Title: Sus scrofa NVL, Nuclear VCP like [A0A286ZXY5]

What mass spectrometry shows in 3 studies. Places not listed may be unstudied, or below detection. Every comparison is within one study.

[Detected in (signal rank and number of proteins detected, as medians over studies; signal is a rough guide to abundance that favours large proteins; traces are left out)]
- granulosa cells: no. 970 of 3100 (1 study)
- pancreatic ductal organoids: no. 4400 of 8300 (1 study)
- anterior pituitary cells: no. 4000 of 6400 (1 study)